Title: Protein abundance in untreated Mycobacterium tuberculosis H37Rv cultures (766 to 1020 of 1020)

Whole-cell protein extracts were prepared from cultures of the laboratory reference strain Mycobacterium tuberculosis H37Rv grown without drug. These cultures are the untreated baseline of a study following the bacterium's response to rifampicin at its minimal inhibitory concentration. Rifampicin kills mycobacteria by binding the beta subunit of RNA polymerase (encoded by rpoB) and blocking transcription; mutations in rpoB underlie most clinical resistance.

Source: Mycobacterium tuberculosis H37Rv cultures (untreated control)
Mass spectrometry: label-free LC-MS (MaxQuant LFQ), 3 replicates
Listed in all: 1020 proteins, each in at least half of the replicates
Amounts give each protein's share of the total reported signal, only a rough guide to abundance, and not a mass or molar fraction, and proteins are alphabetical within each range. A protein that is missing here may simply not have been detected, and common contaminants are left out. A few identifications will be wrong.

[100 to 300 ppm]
accE5 – Biotin-dependent acetyl-/propionyl-coenzyme A carboxylase epsilon subunit
aroA – 3-phosphoshikimate 1-carboxyvinyltransferase
ctaD – Probable cytochrome c oxidase subunit 1
cysS – Cysteine--tRNA ligase
embR – Transcriptional regulatory protein EmbR
fadA6 – Steroid 3-ketoacyl-CoA thiolase FadA6
fadE16 – Possible acyl-CoA dehydrogenase FadE16
ftsH – ATP-dependent zinc metalloprotease FtsH
glnA4 – Probable glutamine synthetase GlnA4 (Glutamine synthase) (GS-II)
glnB – Nitrogen regulatory protein P-II
hemE – Uroporphyrinogen decarboxylase
hip1 – Serine protease Hip1
hrcA – Heat-inducible transcription repressor HrcA
lipM – Probable carboxylic ester hydrolase LipM
lprB – Putative lipoprotein LprB
mazG – Nucleoside triphosphate pyrophosphohydrolase
mbtE – Peptide synthetase MbtE (Peptide synthase)
mmpL4 – Siderophore exporter MmpL4
mshC – L-cysteine:1D-myo-inositol 2-amino-2-deoxy-alpha-D-glucopyranoside ligase
mymA – Putative FAD-containing monooxygenase MymA
narL – Probable transcriptional regulatory protein NarL
ndh – Type II NADH:quinone oxidoreductase Ndh
nuoB – NADH-quinone oxidoreductase subunit B
nusB – Transcription antitermination protein NusB
otsA – Trehalose-6-phosphate synthase
papA5 – Phthiocerol/phthiodiolone dimycocerosyl transferase
pknB – Serine/threonine-protein kinase PknB
purD – Phosphoribosylamine--glycine ligase
pyrG – CTP synthase
rmlC – dTDP-4-dehydrorhamnose 3,5-epimerase
rnc – Ribonuclease 3
Rv0045c – Esterase Rv0045c
Rv0223c – Probable aldehyde dehydrogenase
Rv0383c – Possible conserved secreted protein
Rv0474 – Uncharacterized HTH-type transcriptional regulator Rv0474
Rv0738 – Uncharacterized protein Rv0738
Rv0801 – Conserved protein
Rv1627c – Probable nonspecific lipid-transfer protein
Rv1747 – ABC transporter ATP-binding/permease protein Rv1747
Rv1893 – Uncharacterized protein
Rv2251 – Possible flavoprotein
Rv2271 – Uncharacterized protein Rv2271
Rv2510c – Conserved protein
Rv2565 – Uncharacterized NTE family protein Rv2565
Rv2619c – Conserved protein
Rv2949c – Chorismate pyruvate-lyase
Rv3038c – Conserved protein
Rv3040c – Conserved protein
Rv3046c – Conserved protein
Rv3054c – NADPH-dependent FMN reductase-like domain-containing protein
Rv3169 – Conserved protein
Rv3197 – Probable conserved ATP-binding protein ABC transporter
Rv3753c – Protein Rv3753c
sadH – Putative oxidoreductase SadH
secE – Protein translocase subunit SecE
sugC – Trehalose import ATP-binding protein SugC
uvrA – UvrABC system protein A
vapC10 – Ribonuclease VapC10

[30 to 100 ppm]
acsA – Acetyl-coenzyme A synthetase
aftC – Alpha-(1->3)-arabinofuranosyltransferase
ahpE – Alkyl hydroperoxide reductase E
aldC – Probable aldehyde dehydrogenase AldC
alr – Alanine racemase
amiA1 – Possible N-acyl-L-amino acid amidohydrolase AmiA1 (N-acyl-L-amino acid aminohydrolase)
ansA – L-asparaginase
apeB – Probable M18 family aminopeptidase 2
argD – Acetylornithine aminotransferase
argH – Argininosuccinate lyase
aspS – Aspartate--tRNA(Asp/Asn) ligase
atpE – ATP synthase subunit c
bacA – Hydrophilic compounds import ATP-binding/permease protein BacA
bcpB – Putative peroxiredoxin Rv1608c
bioB – Biotin synthase
carB – Carbamoyl phosphate synthase large chain
cei – Cell envelope integrity protein Cei
ceoB – TRK system potassium uptake protein CeoB
choD – Cholesterol oxidase
cinA – CinA-like protein
citE – Citrate lyase subunit beta-like protein
cut6 – Carboxylesterase/lipase Culp6
cyp140 – Putative cytochrome P450 140
cyp142 – Steroid C26-monooxygenase
cysH – Adenosine 5'-phosphosulfate reductase
dcd – dCTP deaminase, dUMP-forming
dprE1 – Decaprenylphosphoryl-beta-D-ribose oxidase
dut – Deoxyuridine 5'-triphosphate nucleotidohydrolase
eccA5 – ESX-5 secretion system protein EccA5
eccCa1 – ESX-1 secretion system protein EccCa1
eccCb1 – ESX-1 secretion system protein EccCb1
eccD1 – ESX-1 secretion system protein EccD1
eccE5 – ESX-5 secretion system protein EccE5
echA15 – Probable enoyl-CoA hydratase EchA15 (Enoyl hydrase) (Unsaturated acyl-CoA hydratase) (Crotonase)
ephF – Possible epoxide hydrolase EphF (Epoxide hydratase) (Arene-oxide hydratase)
fadD12 – Possible long-chain-fatty-acid--CoA ligase FadD12 (Fatty-acid-CoA synthetase) (Fatty-acid-CoA synthase)
fadD19 – Medium/long-chain-fatty-acid--CoA/3-oxocholest-4-en-26-oate--CoA ligase
fadD29 – 4-hydroxyphenylalkanoate adenylyltransferase
fadE20 – Probable acyl-CoA dehydrogenase FadE20
fadE21 – Probable acyl-CoA dehydrogenase FadE21
fadH – Probable NADPH dependent 2,4-dienoyl-CoA reductase FadH (2,4-dienoyl coenzyme A reductase) (4-enoyl-CoA reductase)
folD – Bifunctional protein FolD
galU – UTP--glucose-1-phosphate uridylyltransferase
glgB – 1,4-alpha-glucan branching enzyme GlgB
glmU – Bifunctional protein GlmU
gltD – Glutamate synthase [NADPH] small chain
gpm2 – Acid phosphatase
gpsA1 – Glycerol-3-phosphate dehydrogenase [NAD(P)+] 1
gpsA2 – Glycerol-3-phosphate dehydrogenase [NAD(P)+] 2
hisC – Histidinol-phosphate aminotransferase
hisS – Histidine--tRNA ligase
hpt – Hypoxanthine-guanine phosphoribosyltransferase
hsaF – 4-hydroxy-2-oxohexanoate aldolase
ilvH – Putative acetolactate synthase small subunit
ispH2 – 4-hydroxy-3-methylbut-2-enyl diphosphate reductase 2
lipG – Probable lipase/esterase LipG
lprA – Lipoprotein LprA
lucA – Lipid uptake coordinator A
lysA – Diaminopimelate decarboxylase
lysS1 – Lysine--tRNA ligase 1
mbcA – Mycobacterial cidal antitoxin MbcA
mbtB – Phenyloxazoline synthase MbtB
mca – Mycothiol S-conjugate amidase
menD – 2-succinyl-5-enolpyruvyl-6-hydroxy-3-cyclohexene-1-carboxylate synthase
mmsB – Probable 3-hydroxyisobutyrate dehydrogenase
mtr – Mycothione reductase
nadB – L-aspartate oxidase
narH – Probable respiratory nitrate reductase (Beta chain) NarH
nrdZ – Vitamin B12-dependent ribonucleoside-diphosphate reductase
nuoF – NADH-quinone oxidoreductase subunit F
orn – Oligoribonuclease
pat – Aromatic amino acid aminotransferase
pheA – Prephenate dehydratase
pheS – Phenylalanine--tRNA ligase alpha subunit
php – Phosphotriesterase homology protein
pknG – Serine/threonine-protein kinase PknG
plsB – Glycerol-3-phosphate acyltransferase
plsC – Uncharacterized protein
ponA2 – Uncharacterized protein
ppm1 – Bifunctional apolipoprotein N-acyltransferase/polyprenol monophosphomannose synthase
ppnK – NAD kinase
prfA – Peptide chain release factor 1
psd – Phosphatidylserine decarboxylase proenzyme
pstB1 – Phosphate import ATP-binding protein PstB 1
purE – N5-carboxyaminoimidazole ribonucleotide mutase
purN – Phosphoribosylglycinamide formyltransferase
rfbE – Probable O-antigen/lipopolysaccharide transport ATP-binding protein ABC transporter RfbE
rhlE – Probable ATP-dependent RNA helicase RhlE
ribE – Riboflavin synthase
ribH – 6,7-dimethyl-8-ribityllumazine synthase
rmlA – Glucose-1-phosphate thymidylyltransferase
rpfC – Resuscitation-promoting factor RpfC
Rv0080 – Uncharacterized protein Rv0080
Rv0157A – Conserved protein
Rv0175 – Probable conserved Mce associated membrane protein
Rv0176 – Probable conserved Mce associated transmembrane protein
Rv0178 – Probable conserved Mce associated membrane protein
Rv0309 – Possible conserved exported protein
Rv0314c – Possible conserved membrane protein
Rv0315 – Possible beta-1,3-glucanase
Rv0332 – Conserved protein
Rv0333 – SnoaL-like domain-containing protein
Rv0360c – Conserved protein
Rv0433 – Putative glutamate--cysteine ligase 2
Rv0435c – Putative conserved ATPase
Rv0443 – Conserved protein
Rv0455c – Conserved protein
Rv0543c – Conserved protein
Rv0546c – Conserved protein
Rv0547c – Fatty acyl-CoA reductase Rv0547c
Rv0654 – Carotenoid cleavage oxygenase
Rv0810c – DUF3073 domain-containing protein
Rv0813c – Peroxynitrite isomerase 2
Rv0825c – Conserved protein
Rv0906 – Uncharacterized protein Rv0906
Rv0914c – Possible lipid carrier protein or keto acyl-CoA thiolase
Rv1056 – Conserved protein
Rv1061 – Conserved protein
Rv1179c – Helicase ATP-binding domain-containing protein
Rv1194c – Conserved protein
Rv1234 – Probable transmembrane protein
Rv1260 – Uncharacterized protein Rv1260
Rv1265 – Uncharacterized protein Rv1265
Rv1333 – Uncharacterized aminopeptidase Rv1333
Rv1458c – Probable unidentified antibiotic-transport ATP-binding protein ABC transporter
Rv1546 – Uncharacterized protein Rv1546
Rv1556 – Uncharacterized HTH-type transcriptional regulator Rv1556
Rv1628c – Conserved protein
Rv1638A – Phage shock protein A (IM30)
Rv1676 – Uncharacterized protein
Rv1708 – Uncharacterized protein Rv1708
Rv1769 – Conserved protein
Rv1778c – Uncharacterized protein
Rv1780 – Conserved protein
Rv1847 – Putative esterase Rv1847
Rv1920 – Probable membrane protein
Rv2135c – Conserved protein
Rv2141c – Conserved protein
Rv2206 – Uncharacterized protein Rv2206
Rv2229c – Uncharacterized protein Rv2229c
Rv2314c – Conserved protein
Rv2315c – Conserved protein
Rv2345 – UPF0603 protein Rv2345
Rv2402 – Trehalase
Rv2410c – Conserved protein
Rv2520c – Possible conserved membrane protein
Rv2548A – Conserved protein
Rv2567 – Uncharacterized protein Rv2567
Rv2672 – Possible secreted protease
Rv2680 – Conserved protein
Rv2714 – Conserved alanine and leucine rich protein
Rv2715 – Uncharacterized protein Rv2715
Rv2901c – Uncharacterized protein Rv2901c
Rv2954c – Methyltransferase type 12 domain-containing protein
Rv3049c – Probable monooxygenase
Rv3057c – Probable short chain alcohol dehydrogenase/reductase
Rv3090 – Protease Rv3090
Rv3161c – Possible dioxygenase
Rv3205c – Conserved protein
Rv3237c – Conserved protein
Rv3304 – Conserved protein
Rv3485c – Probable short-chain type dehydrogenase/reductase
Rv3603c – Conserved hypothetical alanine and leucine rich protein
Rv3604c – Probable conserved transmembrane protein rich in alanine and arginine and proline
Rv3645 – Probable conserved transmembrane protein
Rv3669 – Probable conserved transmembrane protein
Rv3671c – Serine protease Rv3671c
Rv3777 – Probable oxidoreductase
Rv3814c – Possible acyltransferase
secD – Protein translocase subunit SecD
secY – Protein translocase subunit SecY
serS – Serine--tRNA ligase
sigK – ECF RNA polymerase sigma factor SigK
sseB – Putative thiosulfate sulfurtransferase SseB
stf0 – Trehalose 2-sulfotransferase
sthA – Probable soluble pyridine nucleotide transhydrogenase
tatA – Sec-independent protein translocase protein TatA
treS – Trehalose synthase/amylase TreS
trkA – Trk system potassium uptake protein TrkA
trpG – Anthranilate synthase component 2
trpS – Tryptophan--tRNA ligase
tyrA – Prephenate dehydrogenase
tyrS – Tyrosine--tRNA ligase
wbbL – N-acetylglucosaminyl-diphospho-decaprenol L-rhamnosyltransferase

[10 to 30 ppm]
amiA2 – Putative amidase AmiA2
cydA – Probable integral membrane cytochrome D ubiquinol oxidase (Subunit I) CydA (Cytochrome BD-I oxidase subunit I)
fadE35 – Probable acyl-CoA dehydrogenase FadE35
lat – L-lysine-epsilon aminotransferase
Rv0184 – Uncharacterized protein
Rv1155A – Uncharacterized protein Rv1155A
Rv1218c – Multidrug efflux system ATP-binding protein Rv1218c
Rv2026c – Universal stress protein Rv2026c
Rv2557 – Uncharacterized protein Rv2557
Rv2566 – Long conserved protein
Rv3013 – Conserved protein
sdhB – succinate dehydrogenase
senX3 – Sensor-like histidine kinase SenX3